# Arabidopsis thaliana Glucan endo-1,3-beta-glucosidase, acidic isoform (BG2) [P33157]

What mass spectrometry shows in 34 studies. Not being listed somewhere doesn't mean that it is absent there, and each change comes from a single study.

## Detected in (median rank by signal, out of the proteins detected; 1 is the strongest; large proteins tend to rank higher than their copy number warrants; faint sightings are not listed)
* leaf epidermis (Arabidopsis thaliana with Fusarium graminearum); rank 250 of 3600 (1 study)
* leaf epidermis; rank 270 of 3700 (1 study)
* leaf; rank 730 of 2300 (12 studies, middle half 360 to 980)
* whole plant; rank 1100 of 4500 (2 studies, 660 to 1500)
* seedling (Arabidopsis thaliana with Actinacidiphila cocklensis); rank 1300 of 2400 (1 study)
* seedling (Arabidopsis thaliana with Actinacidiphila bryophytorum); rank 1500 of 2400 (1 study)
* phyllosphere (Methylobacterium extorquens with Arabidopsis thaliana); rank 1500 of 2200 (1 study)
* rosette; rank 2300 of 4600 (2 studies, 930 to 3700)

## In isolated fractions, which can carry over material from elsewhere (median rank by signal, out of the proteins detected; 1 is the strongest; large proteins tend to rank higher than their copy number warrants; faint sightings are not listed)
* leaf, apoplastic fluid; rank 1 of 1300 (1 study)
* leaf apoplast, apoplastic fluid (Arabidopsis thaliana with Albugo candida); rank 6 of 2000 (1 study)
* leaf apoplast, apoplastic fluid (Arabidopsis thaliana with Albugo laibachii); rank 12 of 2000 (1 study)
* leaf apoplast, apoplastic fluid; rank 37 of 1400 (2 studies, 21 to 53)
* rosette, apoplast; rank 74 of 780 (1 study)
* leaf, soluble fraction; rank 130 of 790 (1 study)
* leaf nuclei, nuclear extract; rank 350 of 1600 (1 study)

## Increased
* rosette leaves of Arabidopsis thaliana Col-0 plants; combined high light and chilling stress (72 h) vs control conditions, in Col-0: 29x (n=3)
* leaves of mature rosette of Arabidopsis thaliana; ciaf1-1 mutant vs wild type Col-0: 2.2x (n=2)
* leaves of Arabidopsis thaliana; amiNAA10 knockdown vs wild type: 1.8x (n=3)
* leaves of 28-day-old Arabidopsis thaliana plants; pNHP1 line vs wild type: 11x (n=3)
* leaves of 28-day-old Arabidopsis thaliana plants; pNHP2 line vs wild type: 12x (n=3)
* leaves of 5-week-old Arabidopsis thaliana Col-0 plants; deg158 triple mutant vs wild type, normal light: 12x (n=4)
* leaves of 5-week-old Arabidopsis thaliana Col-0 plants; 8 h high light vs normal light: 4.9x (n=4)
* rosette leaves of 7-week-old Arabidopsis thaliana Col-0 plants grown in short days; gnat7 knockout vs wild type: 2.4x (n=4)
* apoplastic cell wall-associated proteins extracted with CaCl2 from rosettes of Arabidopsis thaliana accession Col-0; cold acclimation vs non-acclimated: 3.3x (n=4)
* seedlings of Arabidopsis thaliana Col-0; 150 mM NaCl for 2 days vs untreated, in Col-0: 220x (n=3)
* 12-day-old Arabidopsis thaliana seedlings; snap33-1 mutant vs wild type: 81x (n=3)
* whole Arabidopsis thaliana plants; var1-1 mutant vs wild type, under cold stress at 12 °C: quantified only in var1 cold (n=3)
* Arabidopsis thaliana plants; nitrogen starvation vs control with nitrogen, in atg5 knockout: 16x (n=4)
* Arabidopsis thaliana plants; nitrogen starvation vs control with nitrogen, in atg7 knockout: 32x (n=4)
* Arabidopsis thaliana plants; nitrogen starvation vs control with nitrogen, in atg8 nine-gene mutant: 29x (n=4)

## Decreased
* rosette leaves of Arabidopsis thaliana pgm1 mutant plants; combined high light and chilling stress (72 h) vs control conditions, in pgm1 mutant: 2.6x (n=3)
* leaves of hydroponically grown Arabidopsis thaliana plants carrying dexamethasone-inducible Agrobacterium ipt (DEX:IPT); cold (5 °C, 7 days) at low light vs 20 °C at standard light, both with dexamethasone: 1.8x
* leaves of hydroponically grown Arabidopsis thaliana plants carrying dexamethasone-inducible Agrobacterium ipt (DEX:IPT); cold (5 °C, 7 days) in the dark vs 20 °C at standard light, both with dexamethasone: 1.8x
* axenic Arabidopsis thaliana seedlings grown in vitro for 24 days; chs5 mutant vs Col-0 wild type, both mock-inoculated: 7.4x (n=3)
* shoots of Arabidopsis thaliana seedlings; 48 h phosphate resupply vs continued phosphate starvation: 7.9x (n=4)